== Homo sapiens A-kinase anchor protein 13 (AKAP13) [Q12802] (entries 1 to 264 of 794) ==

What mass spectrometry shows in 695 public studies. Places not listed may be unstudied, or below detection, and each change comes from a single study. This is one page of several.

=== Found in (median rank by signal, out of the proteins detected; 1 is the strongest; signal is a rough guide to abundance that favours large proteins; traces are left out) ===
* 3D bone model	#110 of 3300 (1 study)
* D283 Med cells	#290 of 9600 (1 study)
* NCI-H1568 cells	#320 of 7200 (1 study)
* OCI-Ly1 cells	#360 of 7900 (1 study)
* cultured breast cell line	#390 of 6900 (1 study)
* KBM-7 cells	#440 of 7500 (1 study)
* high-grade glioma	#380 of 4600 (1 study)
* LM2 cells	#510 of 7400 (1 study)
* fibroblasts (Homo sapiens with Murine respirovirus)	#520 of 7300 (1 study)
* A549 cells (Homo sapiens with Simian adenovirus Y25 with Severe acute respiratory syndrome coronavirus 2)	#480 of 6400 (1 study)
* embryoid bodies	#530 of 7200 (1 study)
* RC-K8 cells	#560 of 7800 (1 study)
* HFFF-TERT fibroblasts (Homo sapiens with Human betaherpesvirus 5)	#530 of 7000 (2 studies, 520 to 540)
* LS180 cells	#710 of 11000 (1 study)
* pleura	#510 of 5500 (1 study)
* renal proximal tubular epithelial cells	#620 of 7500 (1 study)
* renal proximal tubular epithelial cells (Homo sapiens with BK polyomavirus)	#620 of 7500 (1 study)
* HFFF-TERT fibroblasts (Homo sapiens with Vaccinia virus)	#630 of 6900 (2 studies, 480 to 780)
* HFFF-TERT fibroblasts	#630 of 6900 (2 studies, 480 to 780)
* peripheral blood mononuclear cells	#620 of 6100 (4 studies, 320 to 3100)
* kidney tubular epithelial cells	#760 of 9200 (1 study)
* NCI-H929 cells	#780 of 8500 (1 study)
* urothelial cells (Homo sapiens with BK polyomavirus)	#760 of 7500 (1 study)
* urothelial cells	#780 of 7500 (1 study)
* HaCaT cells (Homo sapiens with Human alphaherpesvirus 1)	#680 of 5800 (1 study)
* trophoblast stem cells	#600 of 4400 (1 study)
* A549-hACE2 cells	#790 of 6700 (1 study)
* A549-hACE2 cells (Homo sapiens with Severe acute respiratory syndrome coronavirus 2)	#830 of 6700 (1 study)
* BT-549 cells	#850 of 7000 (3 studies, 720 to 2300)
* T2 cells	#700 of 4700 (1 study)
* JJN-3 cells	#980 of 8400 (1 study)
* foreskin fibroblasts	#910 of 7200 (1 study)
* 1BR3-hTERT cells	#940 of 7400 (1 study)
* 1321N1 cells	#1200 of 11000 (1 study)
* MCF7 and T47D cells	#970 of 7400 (1 study)
* mesangial cells	#960 of 6800 (1 study)
* HCCLM3 cells	#890 of 5800 (1 study)
* BT-20 cells	#1000 of 8100 (1 study)
* HFFF2 cells	#970 of 6700 (1 study)
* cardiac organoids	#890 of 5200 (2 studies, 370 to 1400)
* HFFF2 cells (Homo sapiens with Human betaherpesvirus 5)	#1100 of 6800 (1 study)
* K029A cells	#1100 of 6600 (1 study)
* tumor	#1100 of 6200 (1 study)
* ovarian clear cell carcinoma cells	#1100 of 6100 (1 study)
* placenta barrier model	#1100 of 7000 (1 study)
* CD4+CCR6+ T cells	#970 of 5000 (1 study)
* lentoid bodies	#1300 of 8700 (1 study)
* colon cancer cells	#1100 of 6100 (1 study)
* THP-1 macrophages (Homo sapiens with Vaccinia virus)	#1200 of 7200 (1 study)
* HaCaT cells	#1200 of 7100 (4 studies, 690 to 3300)
* HFFF-TERT fibroblasts (Homo sapiens with human cytomegalovirus)	#1100 of 5800 (1 study)
* fibroblasts (Homo sapiens with human cytomegalovirus)	#1200 of 6600 (1 study)
* A549 cells (Homo sapiens with Severe acute respiratory syndrome coronavirus 2)	#1100 of 6000 (2 studies, 920 to 1400)
* cervical squamous cell carcinoma cells	#1200 of 6300 (1 study)
* synovial membrane	#1200 of 7000 (1 study)
* luminal progenitor cells	#1100 of 5800 (1 study)
* soleus muscle	#1100 of 5800 (1 study)
* iPSC-derived astrocytes (Homo sapiens with JC polyomavirus)	#1300 of 7600 (1 study)
* ARPE-19 cells	#1200 of 6600 (2 studies, 660 to 1800)
* spleen	#890 of 3200 (1 study)
* iPSC-derived retinal pigment epithelium	#1400 of 7600 (1 study)
* skin-derived mast cells	#1000 of 4100 (1 study)
* esophagus	#1200 of 5800 (3 studies, 860 to 3600)
* fibroblasts (Homo sapiens with Human betaherpesvirus 5)	#1400 of 6900 (1 study)
* A-498 cells	#1400 of 7400 (1 study)
* LM3 cells	#1200 of 5300 (1 study)
* heart left ventricle	#1300 of 5500 (3 studies, 1000 to 1600)
* osteosarcoma cells	#1500 of 7100 (1 study)
* bronchial epithelial cells (Homo sapiens with Severe acute respiratory syndrome coronavirus 2)	#1300 of 5400 (1 study)
* mesenchymal stem cells	#1500 of 6900 (2 studies, 1100 to 1800)
* giant cell tumor of bone cells	#1500 of 7000 (1 study)
* bone marrow mesenchymal stem cells	#1500 of 7100 (1 study)
* MRC-5 cells (Homo sapiens with Simian adenovirus Y25 with Severe acute respiratory syndrome coronavirus 2)	#1400 of 5900 (1 study)
* monocytes	#990 of 3000 (3 studies, 410 to 1400)
* CD34+ hematopoietic stem/progenitor cells	#1500 of 7000 (1 study)
* bronchial epithelial cells (Homo sapiens with Severe acute respiratory syndrome-related coronavirus)	#1300 of 5400 (1 study)
* organotypic epidermis	#1500 of 6700 (1 study)
* OVCAR-8 cells	#1500 of 6600 (1 study)
* CD8+ T cells	#960 of 2600 (1 study)
* iPSC-derived neuronal cells	#1700 of 7600 (1 study)
* TEX cells	#1600 of 6800 (1 study)
* bronchial epithelial cells	#1400 of 5500 (1 study)
* SUM159PT cells	#1500 of 6000 (4 studies, 860 to 2700)
* memory T cells	#1500 of 5500 (1 study)
* Huh7 cells (Homo sapiens with SARS coronavirus)	#1600 of 6500 (1 study)
* MDA-MB-231-LM2 cells	#1500 of 5600 (1 study)
* LS1034 cells	#1800 of 7900 (1 study)
* cancer-associated fibroblasts	#1600 of 6400 (1 study)
* embryonic stem cells	#1700 of 7200 (5 studies, 890 to 4900)
* MRC-5 cells	#1600 of 5900 (1 study)
* Huh7 cells (Homo sapiens with MERS coronavirus)	#1700 of 6900 (1 study)
* naive T cells	#1500 of 5400 (1 study)
* Mast97 cells	#1900 of 8700 (1 study)
* SaOS-2 cells	#1700 of 7000 (1 study)
* osteoblasts	#1700 of 7100 (1 study)
* hESC-derived organoids	#1700 of 7200 (1 study)
* AsPC-1 cells	#1500 of 5300 (2 studies, 920 to 2100)
* macrophages	#1300 of 3900 (1 study)
* bone marrow plasma cells	#1600 of 5900 (1 study)
* SNU-423 cells	#1700 of 6600 (1 study)
* Caco-2 cells	#1800 of 7100 (2 studies, 770 to 2800)
* circulating osteoprogenitor cells	#1200 of 2900 (1 study)
* CD8+ CAR-T cells	#1700 of 6400 (1 study)
* iPSC-derived neural cells	#2000 of 8300 (1 study)
* trophectoderm stem cells	#1200 of 3000 (1 study)
* MDA-MB-468 cells	#1700 of 6200 (4 studies, 1600 to 2100)
* SK-MEL-28 cells	#2300 of 11000 (1 study)
* CD3+ T cells	#1200 of 3100 (1 study)
* fibroblasts	#1900 of 7000 (4 studies, 530 to 5200)
* MAST109 cells	#2100 of 8700 (1 study)
* monocyte-derived mature dendritic cells	#1400 of 3900 (1 study)
* melanoma	#2000 of 7400 (2 studies, 670 to 3300)
* SK-BR-3 cells	#1700 of 5700 (2 studies, 1600 to 1900)
* TIG-3 cells	#1900 of 6700 (1 study)
* GAMG cells	#2000 of 7000 (2 studies, 1700 to 2200)
* intermediate monocytes	#1500 of 4100 (1 study)
* THP-1 macrophages	#1700 of 5100 (4 studies, 490 to 3400)
* nasal mucosa	#1500 of 4000 (1 study)
* Hs 578T cells	#1800 of 5600 (2 studies, 680 to 2900)
* SCC13 cells	#1600 of 4400 (1 study)
* SW1990 cells	#2000 of 7000 (1 study)
* CHP-212 cells	#1100 of 1900 (1 study)
* neutrophils	#1400 of 3100 (4 studies, 750 to 3100)
* tonsil	#1700 of 5000 (1 study)
* OECM-1 cells	#2000 of 6700 (1 study)
* lymphoblastoid cells	#1500 of 3600 (2 studies, 1300 to 1600)
* bronchoalveolar lavage fluid	#1400 of 3300 (2 studies, 990 to 1800)
* Calu-3 cells (Homo sapiens with Severe acute respiratory syndrome coronavirus 2)	#2100 of 7400 (4 studies, 810 to 3600)
* SKOV3-IP1 cells	#2000 of 6300 (1 study)
* iPSC-derived midbrain progenitor cells	#2100 of 6700 (1 study)
* regulatory T cells	#1400 of 3100 (1 study)
* A549 cells	#2000 of 6300 (24 studies, middle half 1400 to 2800)
* 293T cells	#2200 of 7600 (1 study)
* 293T cells (Homo sapiens with Severe acute respiratory syndrome coronavirus 2)	#2200 of 7600 (1 study)
* Hep3B2.1-7 cells	#2100 of 6600 (1 study)
* AMO-1 cells	#1900 of 5300 (1 study)
* right atrium	#1900 of 5200 (2 studies, 1300 to 2500)
* A549 cells (Homo sapiens with Influenza B virus)	#1900 of 5300 (1 study)
* mammary xenograft tumor (Homo sapiens with Mus musculus)	#2300 of 8100 (1 study)
* adipose tissue mast cells	#1400 of 3000 (1 study)
* T47D cells	#1900 of 5200 (4 studies, 1400 to 2700)
* iPSC-derived microglia	#2200 of 6700 (2 studies, 930 to 3400)
* pancreatic neuroendocrine neoplasm	#2200 of 7000 (1 study)
* BJ-5ta cells	#2100 of 6400 (1 study)
* GSC456 glioblastoma stem cells	#2200 of 7000 (1 study)
* LPS141 cells	#2200 of 6600 (1 study)
* pancreatic tumor	#2400 of 8200 (2 studies, 2300 to 2500)
* A549 cells (Homo sapiens with Influenza A virus)	#2200 of 7100 (4 studies, 1800 to 2600)
* conventional CD4+ T cells	#1500 of 3000 (1 study)
* Huh7 cells (Homo sapiens with Severe acute respiratory syndrome coronavirus 2)	#2300 of 7600 (1 study)
* blood platelets	#1700 of 4100 (1 study)
* A549-ACE2 cells (Homo sapiens with Severe acute respiratory syndrome coronavirus 2)	#2100 of 6000 (2 studies, 1000 to 3200)
* DU145 cells	#2100 of 6200 (2 studies, 1800 to 2500)
* KCNR cells	#2500 of 8700 (1 study)
* HEK293 Flp-In cells	#2500 of 8400 (1 study)
* HT-1080 cells	#2100 of 6200 (2 studies, 1500 to 2800)
* MEL202 R625G-DEG cells	#2400 of 7900 (1 study)
* NALM-6 cells	#2500 of 8100 (1 study)
* lung tumor	#2100 of 5900 (2 studies, 720 to 3500)
* BxPC-3 cells	#1600 of 3400 (2 studies)
* low-density neutrophils	#1600 of 3200 (1 study)
* A549-ACE2 cells	#2100 of 6000 (2 studies, 1100 to 3200)
* cultured adipocytes	#2100 of 6000 (1 study)
* KM12L4a cells	#2100 of 5600 (1 study)
* induced hepatocytes	#2100 of 5900 (1 study)
* glioblastoma cells	#2300 of 6800 (4 studies, 1400 to 3600)
* pericytes (Homo sapiens with Severe acute respiratory syndrome coronavirus 2)	#2300 of 6500 (1 study)
* Ramos cells	#2100 of 5500 (4 studies, 1600 to 2500)
* KGN cells	#1900 of 4600 (2 studies, 1300 to 2500)
* metastatic pancreatic ductal adenocarcinoma tumor	#2300 of 7000 (1 study)
* lung	#2400 of 7300 (4 studies, 1100 to 3400)
* pancreatic islets	#1900 of 4700 (3 studies, 1500 to 4300)
* mature monocyte-derived dendritic cells	#1800 of 3800 (1 study)
* lung adenocarcinoma cells	#2400 of 7100 (2 studies, 1400 to 3500)
* CD4+ T cells	#2500 of 7700 (3 studies, 970 to 4700)
* SK-OV-3 cells	#1900 of 4400 (4 studies, 980 to 3300)
* monocyte-derived macrophages	#2200 of 5700 (5 studies, 1500 to 3900)
* pericytes (Homo sapiens with Human immunodeficiency virus 1 with Severe acute respiratory syndrome coronavirus 2)	#2300 of 6500 (1 study)
* iPSC-derived cardiomyocytes	#2200 of 6000 (5 studies, 1400 to 3400)
* monocyte-derived mature dendritic cells (Homo sapiens with Human alphaherpesvirus 1)	#1800 of 3900 (1 study)
* skin mast cells	#1600 of 2900 (1 study)
* T24 cells	#2600 of 7700 (2 studies, 1300 to 3900)
* MDA-MB-231 cells	#2300 of 6100 (16 studies, middle half 1300 to 2900)
* midbrain organoids	#2300 of 6300 (1 study)
* Ewing sarcoma cells	#2500 of 7300 (1 study)
* pancreatic cancer cell lines	#1700 of 3500 (1 study)
* BT12 cells	#1400 of 2400 (1 study)
* HPAC cells	#2300 of 6100 (1 study)
* blood neutrophils	#1900 of 4000 (7 studies, 1500 to 2600)
* mature monocyte-derived dendritic cells (Homo sapiens with human herpesvirus 1)	#1800 of 3800 (1 study)
* MD55A3 cells	#2600 of 7700 (1 study)
* patient-derived tumoroids	#2400 of 6600 (1 study)
* head and neck squamous cell carcinoma tumor	#2900 of 9200 (1 study)
* induced pluripotent stem cells	#2700 of 7700 (12 studies, middle half 2200 to 4200)
* HAP1 cells	#2600 of 7100 (9 studies, middle half 1800 to 4200)
* H1299 cells	#2600 of 7300 (3 studies, 2300 to 3500)
* skeletal muscle fibers	#1700 of 3200 (1 study)
* skin	#2200 of 5300 (2 studies, 1000 to 3400)
* activated CD4+ T cells	#1800 of 3400 (1 study)
* NB1 cells	#2800 of 8300 (2 studies, 1300 to 4300)
* glioblastoma stem cells	#1800 of 3400 (1 study)
* Capan-2 cells	#2200 of 4900 (1 study)
* subcutaneous adipose tissue	#2100 of 4800 (2 studies, 510 to 3700)
* chronic lymphocytic leukemia cells	#2000 of 4000 (2 studies, 1800 to 2200)
* hepatocyte-like cells	#1800 of 3300 (1 study)
* induced regulatory T cells	#1800 of 3500 (1 study)
* hepatic progenitor cells	#1800 of 3400 (1 study)
* astrocytes	#2300 of 5600 (1 study)
* umbilical vein endothelial cells	#2300 of 5600 (2 studies, 1500 to 3200)
* hTERT RPE-1 cells	#2800 of 7800 (2 studies, 1100 to 4500)
* testis	#2400 of 5700 (1 study)
* ovarian tumor	#2700 of 7300 (3 studies, 2700 to 6000)
* COR-L24 cells	#2900 of 8500 (1 study)
* RPTEC/TERT1 cells	#1800 of 3300 (2 studies, 1800 to 1900)
* uterine fluid	#1600 of 2400 (1 study)
* RKO cells	#2700 of 7200 (2 studies, 1600 to 3900)
* valve interstitial cells	#2800 of 7600 (1 study)
* small airway	#1600 of 2600 (1 study)
* iPSC-derived neurons	#2600 of 6300 (4 studies, 1700 to 5500)
* pericytes	#2600 of 6500 (1 study)
* 22Rv1 cells	#2600 of 6200 (2 studies, 2100 to 3000)
* MCF10A cells	#2700 of 6800 (6 studies, 1400 to 3600)
* U937 cells	#2500 of 5800 (5 studies, 1200 to 3700)
* MCF-7 cells	#2600 of 6400 (19 studies, middle half 1500 to 3600)
* urothelial tumoroids	#2000 of 3800 (1 study)
* breast	#2500 of 5900 (1 study)
* SNU-C5 cells (Homo sapiens with Escherichia coli)	#3100 of 9100 (1 study)
* iPSC-derived cardioids	#2200 of 4600 (1 study)
* astrocytes (Homo sapiens with Severe acute respiratory syndrome coronavirus 2)	#2400 of 5600 (1 study)
* BT-474 cells	#2500 of 5600 (3 studies, 1700 to 5900)
* cultured cancer cells	#3000 of 8300 (1 study)
* ABC-1 cells	#1900 of 3300 (1 study)
* pancreas	#2600 of 6300 (2 studies, 2300 to 3000)
* left ventricle	#2400 of 5000 (5 studies, 2300 to 2900)
* SeAx cells	#2000 of 3500 (1 study)
* astrocytes (Homo sapiens with Human immunodeficiency virus 1 with Severe acute respiratory syndrome coronavirus 2)	#2500 of 5600 (1 study)
* U1 cells (Homo sapiens with Human immunodeficiency virus 1)	#2700 of 6400 (1 study)
* glioma stem cells	#2800 of 7000 (3 studies, 1800 to 2900)
* SiHa cells (Homo sapiens with Human papillomavirus type 16)	#2100 of 3900 (1 study)
* urothelial tumor cells	#2100 of 3700 (1 study)
* SNU-C5 cells	#3000 of 8000 (1 study)
* U251 cells	#2500 of 5400 (3 studies, 2400 to 3600)
* SU.86.86 cells	#3000 of 7900 (1 study)
* stem cell-derived cardiomyocyte aggregates	#2100 of 4000 (1 study)
* SW620 cells	#3000 of 7900 (1 study)
* NCI-H2030 cells	#2600 of 5600 (2 studies, 2500 to 2600)
* epithelium overlying fibroblastic foci	#1700 of 2500 (1 study)
* DKFZ-BT40 cells	#2600 of 5600 (1 study)
* iPSC-derived myoblasts	#2600 of 5700 (1 study)
* granulosa cells	#2500 of 5200 (2 studies, 1400 to 3600)
* dermal microvascular endothelial cells	#2800 of 6700 (2 studies, 1500 to 4100)
* left atrium	#2500 of 5300 (1 study)
* mature monocyte-derived dendritic cells (Homo sapiens with human herpesvirus 2)	#2100 of 3800 (1 study)
* honeycomb cyst airway	#2100 of 3500 (1 study)
* pancreatic tumor epithelium	#2000 of 3200 (1 study)
* colon	#2400 of 4600 (4 studies, 56 to 3700)
* skin fibroblasts	#2200 of 4100 (3 studies, 1300 to 2700)
* HLE-B3 cells	#2400 of 4600 (1 study)
* T cells	#2500 of 5100 (3 studies, 1800 to 2600)
* anterior lens capsule	#2600 of 5500 (1 study)
* SCaBER cells	#2600 of 5400 (1 study)
* proximal tubular epithelial cells	#2800 of 6400 (1 study)
* cortical organoids	#2600 of 5400 (2 studies, 1700 to 3600)
* hepatocytes	#2600 of 5100 (3 studies, 1700 to 3100)